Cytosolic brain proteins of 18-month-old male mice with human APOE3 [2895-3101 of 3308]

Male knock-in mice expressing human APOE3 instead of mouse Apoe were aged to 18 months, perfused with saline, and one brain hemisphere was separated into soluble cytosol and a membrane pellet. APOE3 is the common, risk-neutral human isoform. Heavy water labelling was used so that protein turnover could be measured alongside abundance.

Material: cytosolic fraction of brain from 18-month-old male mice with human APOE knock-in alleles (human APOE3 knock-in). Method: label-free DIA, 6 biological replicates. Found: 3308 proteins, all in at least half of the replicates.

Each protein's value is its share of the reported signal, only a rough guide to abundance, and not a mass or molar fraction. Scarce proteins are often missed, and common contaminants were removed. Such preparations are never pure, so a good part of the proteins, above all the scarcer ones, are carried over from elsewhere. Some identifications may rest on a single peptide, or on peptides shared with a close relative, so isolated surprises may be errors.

| Gene name | Description | Share (ppm) | Annotated in |
| --- | --- | --- | --- |
| Gba2 | Non-lysosomal glucosylceramidase | 11 | endoplasmic reticulum and Golgi |
| Adcy9 | Adenylate cyclase type 9 | 11 | cell membrane |
| Tnpo1 | Transportin-1 | 11 | cytoplasm and nucleus |
| Xrcc5 | X-ray repair cross-complementing protein 5 | 11 | nucleus and nucleolus |
| Hhatl | Protein-cysteine N-palmitoyltransferase HHAT-like protein | 11 | endoplasmic reticulum |
| Dpm1 | Dolichol-phosphate mannosyltransferase subunit 1 | 11 | endoplasmic reticulum |
| Ccdc25 | Coiled-coil domain-containing protein 25 | 11 | cell membrane and endomembrane system |
| Lamtor1 | Ragulator complex protein LAMTOR1 | 11 | lysosome and late endosome membrane |
| Elac2 | Zinc phosphodiesterase ELAC protein 2 | 11 | mitochondrion and nucleus |
| Irf3 | Interferon regulatory factor 3 | 11 | cytoplasm and nucleus |
| Sat2 | Thialysine N-epsilon-acetyltransferase | 11 | cytoplasm |
| Dnajb4 | DnaJ homolog subfamily B member 4 | 11 | cytoplasm and cell membrane |
| Mef2d | Myocyte-specific enhancer factor 2D | 11 | nucleus |
| Slc7a5 | Large neutral amino acids transporter small subunit 1 | 11 | apical cell membrane and cell membrane |
| Tmcc2 | Transmembrane and coiled-coil domains protein 2 | 11 | endoplasmic reticulum |
| Fhip1b | FHF complex subunit HOOK-interacting protein 1B | 11 |  |
| Atp2c1 | Calcium-transporting ATPase type 2C member 1 | 11 | Golgi |
| Limk1 | LIM domain kinase 1 | 10 | cytoplasm and nucleus |
| Aplp2 | Amyloid beta precursor like protein 2 | 10 | cell membrane and nucleus |
| Tmsb4x | Thymosin beta-4 | 10 | cytoplasm and cytoskeleton |
| Ltn1 | E3 ubiquitin-protein ligase listerin | 10 | cytoplasm and cytosol |
| Fkbp15 | FK506-binding protein 15 | 10 | cytoplasm and cell projection |
| Ilk | Scaffold protein ILK | 10 | cell junction and focal adhesion |
| Mtnd4 | NADH-ubiquinone oxidoreductase chain 4 | 10 | mitochondrion |
| Pde4d | 3',5'-cyclic-AMP phosphodiesterase 4D | 10 | cytoplasm and membrane |
| Fbxl15 | F-box/LRR-repeat protein 15 | 10 | cytoplasm |
| Ahsa2 | Activator of 90 kDa heat shock protein ATPase homolog 2 | 10 |  |
| Fmr1 | Fragile X messenger ribonucleoprotein 1 | 10 | cytoplasm and cytoplasmic ribonucleoprotein granule |
| Vps25 | Vacuolar protein-sorting-associated protein 25 | 10 | cytoplasm and endosome membrane |
| Ranbp2 | E3 SUMO-protein ligase RanBP2 | 10 | nucleus and nuclear pore complex |
| Tstd3 | Thiosulfate sulfurtransferase/rhodanese-like domain-containing protein 3 | 10 |  |
| Crlf3 | Cytokine receptor-like factor 3 | 10 | cytoplasm |
| L2hgdh | L-2-hydroxyglutarate dehydrogenase, mitochondrial | 10 | mitochondrion |
| Iqgap2 | Ras GTPase-activating-like protein IQGAP2 | 10 |  |
| Srp14 | Signal recognition particle 14 kDa protein | 10 | cytoplasm |
| Srsf10 | Serine/arginine-rich splicing factor 10 | 10 | nucleus |
| Rwdd4 | RWD domain-containing protein 4 | 10 |  |
| Sorl1 | Sortilin-related receptor | 10 | Golgi and endosome membrane |
| Kcnh7 | Voltage-gated inwardly rectifying potassium channel KCNH7 | 10 | cell membrane |
| Mtmr1 | Phosphatidylinositol-3-phosphate phosphatase MTMR1 | 10 | cell membrane and cytoplasm |
| Maged1 | Melanoma-associated antigen D1 | 9.8 | nucleus and cytoplasm |
| Serpini1 | Neuroserpin | 9.8 | secreted and cytoplasmic vesicle |
| Sphk2 | Sphingosine kinase 2 | 9.7 | lysosome and cytoplasm |
| Yap1 | Transcriptional coactivator YAP1 | 9.7 | cytoplasm and nucleus |
| Mybbp1a | Myb-binding protein 1A | 9.7 | nucleus and nucleolus |
| Myadm | Myeloid-associated differentiation marker | 9.7 | membrane |
| Tbpl1 | TATA box-binding protein-like 1 | 9.7 | cytoplasm and nucleus |
| Mob1b | MOB kinase activator 1B | 9.7 | cytoplasm and nucleus |
| Niban2 | Protein Niban 2 | 9.6 | cytoplasm and cytosol |
| Pten | Phosphatidylinositol 3,4,5-trisphosphate 3-phosphatase and dual-specificity protein phosphatase PTEN | 9.6 | cytoplasm and nucleus |
| Ano8 | Anoctamin-8 | 9.6 | cell membrane |
| Pip5k1a | Phosphatidylinositol 4-phosphate 5-kinase type-1 alpha | 9.6 | cell membrane and cytoplasm |
| Mrrf | Ribosome-recycling factor, mitochondrial | 9.5 | mitochondrion |
| Nenf | Neudesin | 9.5 | secreted and extracellular space |
| Mycbp2 | E3 ubiquitin-protein ligase MYCBP2 | 9.5 | nucleus and cell projection |
| Stxbp5 | Syntaxin-binding protein 5 | 9.5 | cytoplasm and cell membrane |
| Trappc10 | Trafficking protein particle complex subunit 10 | 9.5 | Golgi |
| Stxbp2 | Syntaxin-binding protein 2 | 9.5 |  |
| Syt7 | Synaptotagmin-7 | 9.4 | cell membrane and presynaptic cell membrane |
| Kctd8 | BTB/POZ domain-containing protein KCTD8 | 9.3 | presynaptic cell membrane and postsynaptic cell membrane |
| Map2k7 | Dual specificity mitogen-activated protein kinase kinase 7 | 9.3 | nucleus and cytoplasm |
| Mta2 | Metastasis-associated protein MTA2 | 9.3 | nucleus |
| Rab9a | Ras-related protein Rab-9A | 9.2 | cell membrane and endoplasmic reticulum |
| Trappc12 | Trafficking protein particle complex subunit 12 | 9.2 | endoplasmic reticulum and nucleus |
| Ppp1r3f | Protein phosphatase 1 regulatory subunit 3F | 9.2 | membrane |
| Emc1 | ER membrane protein complex subunit 1 | 9.2 | endoplasmic reticulum |
| Slc1a4 | Neutral amino acid transporter A | 9.1 | membrane and melanosome |
| Lsm7 | U6 snRNA-associated Sm-like protein LSm7 | 9.1 | nucleus |
| Rufy1 | RUN and FYVE domain-containing protein 1 | 9.1 | early endosome membrane |
| Erap1 | Endoplasmic reticulum aminopeptidase 1 | 9.1 | endoplasmic reticulum |
| Sestd1 | SEC14 domain and spectrin repeat-containing protein 1 | 9 |  |
| Map9 | Microtubule-associated protein 9 | 9 | cytoplasm and cytoskeleton |
| Slc6a9 | Sodium- and chloride-dependent glycine transporter 1 | 9 | cell membrane |
| Gnai3 | Guanine nucleotide-binding protein G(i) subunit alpha-3 | 9 | cytoplasm and cell membrane |
| Plcg2 | 1-phosphatidylinositol 4,5-bisphosphate phosphodiesterase gamma-2 | 9 | membrane raft |
| Tp53rkb | EKC/KEOPS complex subunit Tp53rkb | 9 | nucleus |
| Rnf123 | E3 ubiquitin-protein ligase RNF123 | 8.9 | cytoplasm |
| Prrc1 | Protein PRRC1 | 8.9 | Golgi and cytoplasm |
| Ndufa9 | NADH dehydrogenase [ubiquinone] 1 alpha subcomplex subunit 9, mitochondrial | 8.9 | mitochondrion |
| Tmco1 | Calcium load-activated calcium channel | 8.8 | endoplasmic reticulum and Golgi |
| Syt17 | Synaptotagmin-17 | 8.7 | membrane |
| Dnajc8 | DnaJ homolog subfamily C member 8 | 8.7 | nucleus |
| Slc39a10 | Zinc transporter ZIP10 | 8.7 | cell membrane and apical cell membrane |
| Lpgat1 | Acyl-CoA:lysophosphatidylglycerol acyltransferase 1 | 8.7 | endoplasmic reticulum |
| Rragd | Ras-related GTP-binding protein D | 8.7 | cytoplasm and nucleus |
| Gng3 | Guanine nucleotide-binding protein G(I)/G(S)/G(O) subunit gamma-3 | 8.7 | cell membrane |
| Ly6h | Lymphocyte antigen 6H | 8.6 | cell membrane |
| Gatad2b | Transcriptional repressor p66-beta | 8.6 | nucleus and chromosome |
| Elp2 | Elongator complex protein 2 | 8.6 | cytoplasm and nucleus |
| Ric8a | Chaperone Ric-8A | 8.6 | cytoplasm and cell cortex |
| Shmt2 | Serine hydroxymethyltransferase, mitochondrial | 8.5 | mitochondrion and cytoplasm |
| Ogfrl1 | Opioid growth factor receptor-like protein 1 | 8.5 |  |
| Ids | Iduronate 2-sulfatase | 8.5 | lysosome |
| Afdn | Afadin | 8.4 | cell junction and adherens junction |
| Ift22 | Intraflagellar transport protein 22 homolog | 8.3 | cell projection and cilium |
| Hscb | Iron-sulfur cluster co-chaperone protein HscB | 8.3 | cytoplasm and mitochondrion |
| Dynlt3 | Dynein light chain Tctex-type 3 | 8.2 | nucleus and cytoplasm |
| Zbtb18 | Zinc finger and BTB domain-containing protein 18 | 8.2 | nucleus |
| Ppp1r14a | Protein phosphatase 1 regulatory subunit 14A | 8.2 | cytoplasm |
| Gfer | FAD-linked sulfhydryl oxidase ALR | 8.2 | mitochondrion |
| Gstm6 | Glutathione S-transferase Mu 6 | 8.1 | cytoplasm |
| Fbxo44 | F-box only protein 44 | 8.1 |  |
| Smap | Small acidic protein | 8 |  |
| Jup | Junction plakoglobin | 8 | cell junction and adherens junction |
| Rbm8a | RNA-binding protein 8A | 8 | nucleus and cytoplasm |
| Rabgap1l | Rab GTPase-activating protein 1-like | 7.9 | early endosome and Golgi |
| Rnf170 | E3 ubiquitin-protein ligase RNF170 | 7.9 | endoplasmic reticulum |
| Abca7 | ATP-binding cassette sub-family A member 7 | 7.8 | cell membrane and Golgi |
| Custos | Protein CUSTOS | 7.8 | nucleus |
| Arfgap3 | ADP-ribosylation factor GTPase-activating protein 3 | 7.8 | cytoplasm and Golgi |
| Hint3 | Adenosine 5'-monophosphoramidase HINT3 | 7.8 | cytoplasm and nucleus |
| Trmu | Mitochondrial tRNA-specific 2-thiouridylase 1 | 7.8 | mitochondrion |
| Map3k7 | Mitogen-activated protein kinase kinase kinase 7 | 7.8 | cytoplasm and cell membrane |
| Cog7 | Conserved oligomeric Golgi complex subunit 7 | 7.7 | Golgi |
| Chmp5 | Charged multivesicular body protein 5 | 7.7 | cytoplasm and cytosol |
| Dglucy | D-glutamate cyclase, mitochondrial | 7.7 | mitochondrion |
| Gstm3 | Glutathione S-transferase Mu 3 | 7.7 | cytoplasm |
| Cd99l2 | CD99 antigen-like protein 2 | 7.6 | cell membrane and cell junction |
| Frmd4a | FERM domain-containing protein 4A | 7.6 | cytoplasm and cytoskeleton |
| Xrn1 | 5'-3' exoribonuclease 1 | 7.6 | cytoplasm |
| Dzank1 | Double zinc ribbon and ankyrin repeat-containing protein 1 | 7.6 | cytoplasm and cytoskeleton |
| Lgi3 | Leucine-rich repeat LGI family member 3 | 7.6 | secreted and cytoplasmic vesicle |
| Bcr | Breakpoint cluster region protein | 7.5 | postsynaptic density and cell projection |
| Camsap1 | Calmodulin-regulated spectrin-associated protein 1 | 7.5 | cytoplasm and cytoskeleton |
| Srsf4 | Serine/arginine-rich splicing factor 4 | 7.5 | nucleus |
| Smarce1 | SWI/SNF-related matrix-associated actin-dependent regulator of chromatin subfamily E member 1 | 7.5 | nucleus |
| Cmtm5 | CKLF-like MARVEL transmembrane domain-containing protein 5 | 7.5 | membrane |
| Hdgfl2 | Hepatoma-derived growth factor-related protein 2 | 7.5 | cytoplasm and nucleus |
| Acsl4 | Long-chain-fatty-acid--CoA ligase 4 | 7.4 | mitochondrion and peroxisome |
| Spta1 | Spectrin alpha chain, erythrocytic 1 | 7.4 | cytoplasm and cytoskeleton |
| Hmgcs2 | Hydroxymethylglutaryl-CoA synthase, mitochondrial | 7.4 | mitochondrion |
| Arhgap5 | Rho GTPase-activating protein 5 | 7.4 | cytoplasm and cell membrane |
| Bag1 | BAG family molecular chaperone regulator 1 | 7.4 | nucleus and cytoplasm |
| Ythdc2 | 3'-5' RNA helicase YTHDC2 | 7.4 | cytoplasm and perinuclear region |
| Nacad | NAC-alpha domain-containing protein 1 | 7.4 | cytoplasm and nucleus |
| Cadm1 | Cell adhesion molecule 1 | 7.3 | cell membrane and synaptic cell membrane |
| Smpdl3a | Cyclic GMP-AMP phosphodiesterase SMPDL3A | 7.3 | secreted |
| Ago1 | Protein argonaute-1 | 7.2 | cytoplasm and p-body |
| Qtrt1 | Queuine tRNA-ribosyltransferase catalytic subunit 1 | 7.2 | cytoplasm and mitochondrion |
| Ag2 | Uncharacterized protein C11orf96 homolog | 7.2 | cytoplasm |
| Snw1 | SNW domain-containing protein 1 | 7.2 | nucleus |
| Acox1 | Peroxisomal acyl-coenzyme A oxidase 1 | 7.2 | peroxisome |
| H2ax | Histone H2AX | 7.1 | nucleus and chromosome |
| Pik3ca | Phosphatidylinositol 4,5-bisphosphate 3-kinase catalytic subunit alpha isoform | 7.1 |  |
| Dph7 | Diphthine methyltransferase | 7.1 |  |
| Dek | Protein DEK | 7 | nucleus |
| Plaat3 | Phospholipase A and acyltransferase 3 | 7 | cell membrane and cytoplasm |
| Znf428 | Zinc finger protein 428 | 7 |  |
| Bbs1 | BBSome complex member BBS1 | 7 | cell projection and cilium membrane |
| Stn1 | CST complex subunit STN1 | 6.9 | nucleus and chromosome |
| Coq7 | NADPH-dependent 3-demethoxyubiquinone 3-hydroxylase, mitochondrial | 6.9 | mitochondrion |
| Fmn2 | Formin-2 | 6.9 | cytoplasm and cytoskeleton |
| Smad4 | Mothers against decapentaplegic homolog 4 | 6.8 | cytoplasm and nucleus |
| Frrs1l | DOMON domain-containing protein FRRS1L | 6.8 | cell membrane and synapse |
| Cars2 | Probable cysteine--tRNA ligase, mitochondrial | 6.8 | mitochondrion |
| Golph3 | Golgi phosphoprotein 3 | 6.8 | Golgi and mitochondrion |
| Xpo4 | Exportin-4 | 6.8 | cytoplasm and nucleus |
| Elp6 | Elongator complex protein 6 | 6.7 | cytoplasm and nucleus |
| Ssr1 | Translocon-associated protein subunit alpha | 6.6 | endoplasmic reticulum |
| Fxyd1 | Phospholemman | 6.6 | cell membrane and sarcolemma |
| Ksr1 | Kinase suppressor of Ras 1 | 6.6 | cytoplasm and membrane |
| Epb42 | Protein 4.2 | 6.6 | cell membrane and cytoplasm |
| Srxn1 | Sulfiredoxin-1 | 6.6 | cytoplasm |
| Asph | Aspartyl/asparaginyl beta-hydroxylase | 6.5 | endoplasmic reticulum and sarcoplasmic reticulum membrane |
| Anks1a | Ankyrin repeat and SAM domain-containing protein 1A | 6.5 | cytoplasm and cell projection |
| Ybx3 | Y-box-binding protein 3 | 6.5 | cytoplasm and nucleus |
| Rexo2 | Oligoribonuclease, mitochondrial | 6.4 | mitochondrion and cytoplasm |
| Gigyf2 | GRB10-interacting GYF protein 2 | 6.4 |  |
| Cert1 | Ceramide transfer protein | 6.4 | cytoplasm and Golgi |
| Fam177a1 | Protein FAM177A1 | 6.4 |  |
| Lipe | Hormone-sensitive lipase | 6.4 | cell membrane and membrane |
| U2af1 | Splicing factor U2AF 35 kDa subunit | 6.3 | nucleus |
| Snx7 | Sorting nexin-7 | 6.3 | early endosome membrane |
| Retreg3 | Reticulophagy regulator 3 | 6.3 | endoplasmic reticulum |
| Nelfa | Negative elongation factor A | 6.3 | nucleus |
| Aktip | AKT-interacting protein | 6.3 | cytoplasm and cell membrane |
| Glyr1 | Cytokine-like nuclear factor N-PAC | 6.3 | nucleus and chromosome |
| Thnsl2 | Threonine synthase-like 2 | 6.3 |  |
| Becn1 | Beclin-1 | 6.2 | cytoplasm and Golgi |
| Dcp1a | mRNA-decapping enzyme 1A | 6.2 | cytoplasm and p-body |
| Tubgcp2 | Gamma-tubulin complex component 2 | 6.2 | cytoplasm and cytoskeleton |
| Agtpbp1 | Cytosolic carboxypeptidase 1 | 6.2 | cytoplasm and cytosol |
| Pum1 | Pumilio homolog 1 | 6.1 | cytoplasm and p-body |
| Stx17 | Syntaxin-17 | 6.1 | endoplasmic reticulum and smooth endoplasmic reticulum membrane |
| Stum | Protein stum homolog | 6.1 | membrane |
| Cpne8 | Copine-8 | 6 |  |
| Gpr37 | Prosaposin receptor GPR37 | 6 | cell projection and dendrite |
| Sgpl1 | Sphingosine-1-phosphate lyase 1 | 6 | endoplasmic reticulum |
| Fam117b | Protein FAM117B | 5.9 |  |
| Cdk5r2 | Cyclin-dependent kinase 5 activator 2 | 5.9 | cell membrane |
| Otud4 | OTU domain-containing protein 4 | 5.9 | cytoplasm and nucleus |
| Mocs2 | Molybdopterin synthase catalytic subunit | 5.9 | cytoplasm and cytosol |
| Mtcl1 | Microtubule cross-linking factor 1 | 5.9 | lateral cell membrane and apical cell membrane |
| Cpne3 | Copine-3 | 5.9 | nucleus and cytoplasm |
| Gtf3c4 | General transcription factor 3C polypeptide 4 | 5.8 | nucleus |
| Rdh14 | Retinol dehydrogenase 14 | 5.8 |  |
| S1pr1 | Sphingosine 1-phosphate receptor 1 | 5.7 | cell membrane and endosome |
| Diaph1 | Protein diaphanous homolog 1 | 5.6 | cell membrane and cell projection |
| Arl6 | ADP-ribosylation factor-like protein 6 | 5.6 | cell projection and cilium membrane |
| Sf3a3 | Splicing factor 3A subunit 3 | 5.6 | nucleus |
| Eif1ax | Eukaryotic translation initiation factor 1A, X-chromosomal | 5.6 | cytoplasm |
| Trib1 | Tribbles homolog 1 | 5.6 |  |
| Sdcbp | Syntenin-1 | 5.6 | cell junction and focal adhesion |
| Dync2i2 | Cytoplasmic dynein 2 intermediate chain 2 | 5.5 | cytoplasm and cytoskeleton |
| Atf2 | Cyclic AMP-dependent transcription factor ATF-2 | 5.5 | nucleus and cytoplasm |
| Ctnna2 | Catenin alpha-2 | 5.5 | cell membrane and cytoplasm |
| Dpy30 | Protein dpy-30 homolog | 5.4 | nucleus and Golgi |